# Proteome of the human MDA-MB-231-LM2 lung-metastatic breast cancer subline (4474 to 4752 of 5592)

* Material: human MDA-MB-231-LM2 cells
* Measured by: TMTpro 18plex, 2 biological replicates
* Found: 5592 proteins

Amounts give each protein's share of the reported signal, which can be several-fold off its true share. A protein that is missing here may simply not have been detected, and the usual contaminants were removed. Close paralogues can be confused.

SDR16C5 (Epidermal retinol dehydrogenase 2): 41 ppm; MLYCD (Malonyl-CoA decarboxylase, mitochondrial): 41 ppm; KNOP1 (Lysine-rich nucleolar protein 1): 41 ppm; MRPL40 (Large ribosomal subunit protein mL40): 41 ppm; PTRHD1 (Putative peptidyl-tRNA hydrolase PTRHD1): 41 ppm; HAX1 (HCLS1-associated protein X-1): 41 ppm; MTMR2 (Phosphatidylinositol-3,5-bisphosphate 3-phosphatase MTMR2): 41 ppm; DMAC2L (ATP synthase subunit s, mitochondrial): 41 ppm; CUTC (Copper homeostasis protein cutC homolog): 41 ppm; TIMP2 (Metalloproteinase inhibitor 2): 41 ppm; MLXIP (MLX-interacting protein): 41 ppm; EPG5 (Ectopic P granules protein 5 homolog): 41 ppm; MFF (Mitochondrial fission factor): 41 ppm; MYL6B (Myosin light chain 6B): 41 ppm; LRCH3 (DISP complex protein LRCH3): 41 ppm; RRAS2 (Ras-related protein R-Ras2): 41 ppm; SAMD1 (Sterile alpha motif domain-containing protein 1): 41 ppm; CRTC1 (CREB-regulated transcription coactivator 1): 41 ppm; FN3KRP (Ketosamine-3-kinase): 41 ppm; MLST8 (Target of rapamycin complex subunit LST8): 41 ppm; NDUFA10 (NADH dehydrogenase [ubiquinone] 1 alpha subcomplex subunit 10, mitochondrial): 41 ppm; RPL22L1 (Ribosomal protein eL22-like): 40 ppm; BMP2K (BMP-2-inducible protein kinase): 40 ppm; BCL7B (B-cell CLL/lymphoma 7 protein family member B): 40 ppm; ARF5 (ADP-ribosylation factor 5): 40 ppm; NUDT16 (U8 snoRNA-decapping enzyme): 40 ppm.
LXN (Latexin): 40 ppm; MARK3 (MAP/microtubule affinity-regulating kinase 3): 40 ppm; POLG2 (DNA polymerase subunit gamma-2): 40 ppm; RAB22A (Ras-related protein Rab-22A): 40 ppm; RALGPS2 (Ras-specific guanine nucleotide-releasing factor RalGPS2): 40 ppm; MKLN1 (Muskelin): 40 ppm; MED29 (Mediator of RNA polymerase II transcription subunit 29): 40 ppm; COMTD1 (Catechol O-methyltransferase domain-containing protein 1): 40 ppm; GGA1 (ADP-ribosylation factor-binding protein GGA1): 40 ppm; PIEZO1 (Piezo-type mechanosensitive ion channel component 1): 40 ppm; VARS2 (Valine--tRNA ligase, mitochondrial): 40 ppm; DPY30 (Protein dpy-30 homolog): 40 ppm; SNIP1 (Smad nuclear-interacting protein 1): 40 ppm; HAUS3 (HAUS augmin-like complex subunit 3): 40 ppm; RAB29 (Ras-related protein Rab-7L1): 40 ppm; NUP42 (Nucleoporin NUP42): 40 ppm; HIRA (Protein HIRA): 40 ppm; APOO (MICOS complex subunit MIC26): 40 ppm; MPG (DNA-3-methyladenine glycosylase): 40 ppm; TRAPPC12 (Trafficking protein particle complex subunit 12): 40 ppm; RAP1A (Ras-related protein Rap-1A): 40 ppm; PIGO (GPI ethanolamine phosphate transferase 3, catalytic subunit): 40 ppm; SCO1 (Protein SCO1 homolog, mitochondrial): 40 ppm; SIRT1 (NAD-dependent protein deacetylase sirtuin-1): 40 ppm; APOBEC3F (DNA dC->dU-editing enzyme APOBEC-3F): 40 ppm; NUDT3 (Diphosphoinositol polyphosphate phosphohydrolase 1): 40 ppm.
TXNRD3 (Thioredoxin reductase 3): 40 ppm; ZC3HAV1L (Zinc finger CCCH-type antiviral protein 1-like): 40 ppm; SPECC1 (Cytospin-B): 40 ppm; SRCIN1 (SRC kinase signaling inhibitor 1): 40 ppm; EPM2AIP1 (EPM2A-interacting protein 1): 40 ppm; COQ3 (Ubiquinone biosynthesis O-methyltransferase, mitochondrial): 40 ppm; RIOX1 (Ribosomal oxygenase 1): 40 ppm; ASPM (Abnormal spindle-like microcephaly-associated protein): 40 ppm; SNX13 (Sorting nexin-13): 40 ppm; RUSF1 (RUS family member 1): 40 ppm; HUS1 (Checkpoint protein HUS1): 39 ppm; ACADSB (Short/branched chain specific acyl-CoA dehydrogenase, mitochondrial): 39 ppm; MALT1 (Mucosa-associated lymphoid tissue lymphoma translocation protein 1): 39 ppm; HSD17B7 (3-keto-steroid reductase/17-beta-hydroxysteroid dehydrogenase 7): 39 ppm; LRWD1 (Leucine-rich repeat and WD repeat-containing protein 1): 39 ppm; KIAA0930 (Uncharacterized protein KIAA0930): 39 ppm; CHCHD3 (MICOS complex subunit MIC19): 39 ppm; CDC42BPG (Serine/threonine-protein kinase MRCK gamma): 39 ppm; TGFBRAP1 (Transforming growth factor-beta receptor-associated protein 1): 39 ppm; SLC49A4 (Solute carrier family 49 member 4): 39 ppm; SLC26A2 (Sulfate transporter): 39 ppm; NEDD4 (E3 ubiquitin-protein ligase NEDD4): 39 ppm; CCDC93 (Coiled-coil domain-containing protein 93): 39 ppm; FAM83A (Protein FAM83A): 39 ppm; CKAP2L (Cytoskeleton-associated protein 2-like): 39 ppm; SQLE (Squalene monooxygenase): 39 ppm.
MRPS18B (Small ribosomal subunit protein mS40): 39 ppm; MRPS26 (Small ribosomal subunit protein mS26): 39 ppm; CYHR1 (Cysteine and histidine-rich protein 1): 39 ppm; WASF1 (Actin-binding protein WASF1): 39 ppm; PAN2 (PAN2-PAN3 deadenylation complex catalytic subunit PAN2): 39 ppm; AKT2 (RAC-beta serine/threonine-protein kinase): 39 ppm; CHD6 (Chromodomain-helicase-DNA-binding protein 6): 39 ppm; LRRC8C (Volume-regulated anion channel subunit LRRC8C): 39 ppm; MARCHF5 (E3 ubiquitin-protein ligase MARCHF5): 39 ppm; BCR (Breakpoint cluster region protein): 39 ppm; SURF2 (Surfeit locus protein 2): 39 ppm; KIFC3 (Kinesin-like protein KIFC3): 39 ppm; FERMT1 (Fermitin family homolog 1): 39 ppm; JAK1 (Tyrosine-protein kinase JAK1): 39 ppm; PDPK1 (3-phosphoinositide-dependent protein kinase 1): 39 ppm; ATP7A (Copper-transporting ATPase 1): 39 ppm; PCYOX1L (Prenylcysteine oxidase 1-like): 39 ppm; NKTR (NK-tumor recognition protein): 39 ppm; RC3H2 (Roquin-2): 38 ppm; GLUL (Glutamine synthetase): 38 ppm; SNCA (Alpha-synuclein): 38 ppm; GRPEL2 (GrpE protein homolog 2, mitochondrial): 38 ppm; UBE2R2 (Ubiquitin-conjugating enzyme E2 R2): 38 ppm; TSPYL1 (Testis-specific Y-encoded-like protein 1): 38 ppm; NDE1 (Nuclear distribution protein nudE homolog 1): 38 ppm; DTX3L (E3 ubiquitin-protein ligase DTX3L): 38 ppm.
ZNF318 (Zinc finger protein 318): 38 ppm; AGPAT1 (1-acyl-sn-glycerol-3-phosphate acyltransferase alpha): 38 ppm; AAK1 (AP2-associated protein kinase 1): 38 ppm; TRAPPC10 (Trafficking protein particle complex subunit 10): 38 ppm; STIL (SCL-interrupting locus protein): 38 ppm; KANK1 (KN motif and ankyrin repeat domain-containing protein 1): 38 ppm; RPS27 (Small ribosomal subunit protein eS27): 38 ppm; TRMT10A (tRNA methyltransferase 10 homolog A): 38 ppm; GM2A (Ganglioside GM2 activator): 38 ppm; RAD51B (DNA repair protein RAD51 homolog 2): 38 ppm; CTDP1 (RNA polymerase II subunit A C-terminal domain phosphatase): 38 ppm; PDK2 ([Pyruvate dehydrogenase (acetyl-transferring)] kinase isozyme 2, mitochondrial): 38 ppm; THOC6 (THO complex subunit 6): 38 ppm; HDHD3 (Haloacid dehalogenase-like hydrolase domain-containing protein 3): 38 ppm; UBB (Polyubiquitin-B): 38 ppm; ZNF451 (E3 SUMO-protein ligase ZNF451): 38 ppm; TSPAN14 (Tetraspanin-14): 38 ppm; STRN (Striatin): 38 ppm; POMP (Proteasome maturation protein): 37 ppm; RBCK1 (RanBP-type and C3HC4-type zinc finger-containing protein 1): 37 ppm; DMAP1 (DNA methyltransferase 1-associated protein 1): 37 ppm; RNF10 (E3 ubiquitin-protein ligase RNF10): 37 ppm; MAPK3 (Mitogen-activated protein kinase 3): 37 ppm; BRCC3 (Lys-63-specific deubiquitinase BRCC36): 37 ppm; ZNHIT2 (Zinc finger HIT domain-containing protein 2): 37 ppm; BIN3 (Bridging integrator 3): 37 ppm.
OBSL1 (Obscurin-like protein 1): 37 ppm; UBA7 (Ubiquitin-like modifier-activating enzyme 7): 37 ppm; ARVCF (Splicing regulator ARVCF): 37 ppm; KCTD3 (BTB/POZ domain-containing protein KCTD3): 37 ppm; ALG2 (Alpha-1,3/1,6-mannosyltransferase ALG2): 37 ppm; NAA20 (N-alpha-acetyltransferase 20): 37 ppm; EPN3 (Epsin-3): 37 ppm; NT5DC3 (5'-nucleotidase domain-containing protein 3): 37 ppm; DPF2 (Zinc finger protein ubi-d4): 37 ppm; ARL6IP1 (ADP-ribosylation factor-like protein 6-interacting protein 1): 37 ppm; CCDC59 (Thyroid transcription factor 1-associated protein 26): 37 ppm; EHD3 (EH domain-containing protein 3): 37 ppm; NR2F6 (Nuclear receptor subfamily 2 group F member 6): 37 ppm; QSOX1 (Sulfhydryl oxidase 1): 37 ppm; FSAF1 (40S small subunit processome assembly factor 1): 37 ppm; AMFR (E3 ubiquitin-protein ligase AMFR): 37 ppm; ATF1 (Cyclic AMP-dependent transcription factor ATF-1): 37 ppm; MICAL3 ([F-actin]-monooxygenase MICAL3): 37 ppm; PUM2 (Pumilio homolog 2): 37 ppm; STAT2 (Signal transducer and activator of transcription 2): 37 ppm; WDR37 (WD repeat-containing protein 37): 37 ppm; MARS2 (Methionine--tRNA ligase, mitochondrial): 37 ppm; COBLL1 (Cordon-bleu protein-like 1): 37 ppm; CHM (Rab proteins geranylgeranyltransferase component A 1): 37 ppm; TUSC3 (Dolichyl-diphosphooligosaccharide--protein glycosyltransferase subunit TUSC3): 37 ppm; CD46 (Membrane cofactor protein): 37 ppm.
MED25 (Mediator of RNA polymerase II transcription subunit 25): 37 ppm; HIRIP3 (HIRA-interacting protein 3): 37 ppm; COBL (Protein cordon-bleu): 37 ppm; CYB561A3 (Lysosomal membrane ascorbate-dependent ferrireductase CYB561A3): 37 ppm; HS2ST1 (Heparan sulfate 2-O-sulfotransferase 1): 37 ppm; NCOA3 (Nuclear receptor coactivator 3): 37 ppm; STEAP4 (Metalloreductase STEAP4): 37 ppm; SMAD5 (Mothers against decapentaplegic homolog 5): 37 ppm; NECTIN2 (Nectin-2): 36 ppm; AKR1C3 (Aldo-keto reductase family 1 member C3): 36 ppm; FKBP9 (Peptidyl-prolyl cis-trans isomerase FKBP9): 36 ppm; MACC1 (Metastasis-associated in colon cancer protein 1): 36 ppm; CXorf38 (Uncharacterized protein CXorf38): 36 ppm; MRPS24 (Small ribosomal subunit protein uS3m): 36 ppm; RAB4B (Ras-related protein Rab-4B): 36 ppm; CAB39L (Calcium-binding protein 39-like): 36 ppm; KHDRBS3 (KH domain-containing, RNA-binding, signal transduction-associated protein 3): 36 ppm; NAA38 (N-alpha-acetyltransferase 38, NatC auxiliary subunit): 36 ppm; UROD (Uroporphyrinogen decarboxylase): 36 ppm; NDUFC2 (NADH dehydrogenase [ubiquinone] 1 subunit C2): 36 ppm; ADCY3 (Adenylate cyclase type 3): 36 ppm; SPRTN (DNA-dependent metalloprotease SPRTN): 36 ppm; MAN1A1 (Mannosyl-oligosaccharide 1,2-alpha-mannosidase IA): 36 ppm; THEM4 (Acyl-coenzyme A thioesterase THEM4): 36 ppm; TBCC (Tubulin-specific chaperone C): 36 ppm; ZNF507 (Zinc finger protein 507): 36 ppm.
JADE2 (E3 ubiquitin-protein ligase Jade-2): 36 ppm; RUNDC1 (RUN domain-containing protein 1): 36 ppm; STK3 (Serine/threonine-protein kinase 3): 36 ppm; UBE2A (Ubiquitin-conjugating enzyme E2 A): 36 ppm; ANO1 (Anoctamin-1): 36 ppm; TMT1A (Thiol S-methyltransferase TMT1A): 36 ppm; RNPS1 (RNA-binding protein with serine-rich domain 1): 36 ppm; HIKESHI (Protein Hikeshi): 36 ppm; SAR1B (Small COPII coat GTPase SAR1B): 36 ppm; MET (Hepatocyte growth factor receptor): 36 ppm; GGA3 (ADP-ribosylation factor-binding protein GGA3): 36 ppm; POMK (Protein O-mannose kinase): 36 ppm; PEAK1 (Inactive tyrosine-protein kinase PEAK1): 36 ppm; ABCD4 (Lysosomal cobalamin transporter ABCD4): 36 ppm; DSN1 (Kinetochore-associated protein DSN1 homolog): 36 ppm; RILPL1 (RILP-like protein 1): 36 ppm; MOB4 (MOB-like protein phocein): 36 ppm; CIAO2A (Cytosolic iron-sulfur assembly component 2A): 36 ppm; CHST14 (Carbohydrate sulfotransferase 14): 36 ppm; TAP2 (Antigen peptide transporter 2): 36 ppm; FXN (Frataxin, mitochondrial): 36 ppm; SRPK2 (SRSF protein kinase 2): 36 ppm; NOL8 (Nucleolar protein 8): 36 ppm; TAF6 (Transcription initiation factor TFIID subunit 6): 36 ppm; BOD1 (Biorientation of chromosomes in cell division protein 1): 36 ppm; COA7 (Cytochrome c oxidase assembly factor 7): 35 ppm.
PRKAG2 (5'-AMP-activated protein kinase subunit gamma-2): 35 ppm; ARL6IP4 (ADP-ribosylation factor-like protein 6-interacting protein 4): 35 ppm; MIA2 (Melanoma inhibitory activity protein 2): 35 ppm; PCTP (Phosphatidylcholine transfer protein): 35 ppm; TIMM50 (Mitochondrial import inner membrane translocase subunit TIM50): 35 ppm; FNDC3A (Fibronectin type-III domain-containing protein 3A): 35 ppm; PARD6A (Partitioning defective 6 homolog alpha): 35 ppm; ARAP3 (Arf-GAP with Rho-GAP domain, ANK repeat and PH domain-containing protein 3): 35 ppm; SEPTIN8 (Septin-8): 35 ppm; SOD1 (Superoxide dismutase [Cu-Zn]): 35 ppm; GALM (Galactose mutarotase): 35 ppm; NMNAT1 (Nicotinamide/nicotinic acid mononucleotide adenylyltransferase 1): 35 ppm; MMGT1 (ER membrane protein complex subunit 5): 35 ppm; IMP4 (U3 small nucleolar ribonucleoprotein protein IMP4): 35 ppm; ALG3 (Dol-P-Man:Man(5)GlcNAc(2)-PP-Dol alpha-1,3-mannosyltransferase): 35 ppm; DDRGK1 (DDRGK domain-containing protein 1): 35 ppm; KDM4B (Lysine-specific demethylase 4B): 35 ppm; TUT1 (Speckle targeted PIP5K1A-regulated poly(A) polymerase): 35 ppm; DCAF8 (DDB1- and CUL4-associated factor 8): 35 ppm; C9orf72 (Guanine nucleotide exchange factor C9orf72): 35 ppm; LAMTOR1 (Ragulator complex protein LAMTOR1): 35 ppm; SSR3 (Translocon-associated protein subunit gamma): 35 ppm; REEP3 (Receptor expression-enhancing protein 3): 35 ppm; CDKN2AIPNL (CDKN2AIP N-terminal-like protein): 35 ppm; NUDT4 (Diphosphoinositol polyphosphate phosphohydrolase 2): 35 ppm; RNF145 (RING finger protein 145): 35 ppm.
AP4M1 (AP-4 complex subunit mu-1): 35 ppm; ZNRD2 (Protein ZNRD2): 35 ppm; TTC39B (Tetratricopeptide repeat protein 39B): 35 ppm; C2orf49 (Ashwin): 35 ppm; MIS18A (Protein Mis18-alpha): 35 ppm; CLIC3 (Chloride intracellular channel protein 3): 35 ppm; ITFG1 (T-cell immunomodulatory protein): 35 ppm; MMAA (Methylmalonic aciduria type A protein, mitochondrial): 35 ppm; NHP2 (H/ACA ribonucleoprotein complex subunit 2): 35 ppm; NUDT12 (NAD-capped RNA hydrolase NUDT12): 35 ppm; DOCK10 (Dedicator of cytokinesis protein 10): 35 ppm; PPP1R21 (Protein phosphatase 1 regulatory subunit 21): 35 ppm; TMLHE (Trimethyllysine dioxygenase, mitochondrial): 35 ppm; ZFAND1 (AN1-type zinc finger protein 1): 35 ppm; KIAA1191 (Putative monooxygenase p33MONOX): 34 ppm; EARS2 (Nondiscriminating glutamyl-tRNA synthetase EARS2, mitochondrial): 34 ppm; TMED1 (Transmembrane emp24 domain-containing protein 1): 34 ppm; DALRD3 (DALR anticodon-binding domain-containing protein 3): 34 ppm; UBE2J1 (Ubiquitin-conjugating enzyme E2 J1): 34 ppm; SARG (Specifically androgen-regulated gene protein): 34 ppm; EXT2 (Exostosin-2): 34 ppm; RIC8B (Chaperone Ric-8B): 34 ppm; POMGNT1 (Protein O-linked-mannose beta-1,2-N-acetylglucosaminyltransferase 1): 34 ppm; COMMD6 (COMM domain-containing protein 6): 34 ppm; LATS1 (Serine/threonine-protein kinase LATS1): 34 ppm; SNAP47 (Synaptosomal-associated protein 47): 34 ppm.
GPAM (Glycerol-3-phosphate acyltransferase 1, mitochondrial): 34 ppm; HYPK (Huntingtin-interacting protein K): 34 ppm; TIMM29 (Mitochondrial import inner membrane translocase subunit Tim29): 34 ppm; TNIP1 (TNFAIP3-interacting protein 1): 34 ppm; METTL18 (Histidine protein methyltransferase 1 homolog): 34 ppm; NUDCD2 (NudC domain-containing protein 2): 34 ppm; TMEM41A (Transmembrane protein 41A): 34 ppm; CRTC2 (CREB-regulated transcription coactivator 2): 34 ppm; INPP5K (Inositol polyphosphate 5-phosphatase K): 34 ppm; FBXO4 (F-box only protein 4): 34 ppm; AP1S2 (AP-1 complex subunit sigma-2): 34 ppm; RBM8A (RNA-binding protein 8A): 34 ppm; BSDC1 (BSD domain-containing protein 1): 34 ppm; TSPAN15 (Tetraspanin-15): 34 ppm; ALG9 (Alpha-1,2-mannosyltransferase ALG9): 34 ppm; DHX57 (Putative ATP-dependent RNA helicase DHX57): 34 ppm; ISYNA1 (Inositol-3-phosphate synthase 1): 34 ppm; ZNHIT3 (Zinc finger HIT domain-containing protein 3): 34 ppm; SEPTIN5 (Septin-5): 34 ppm.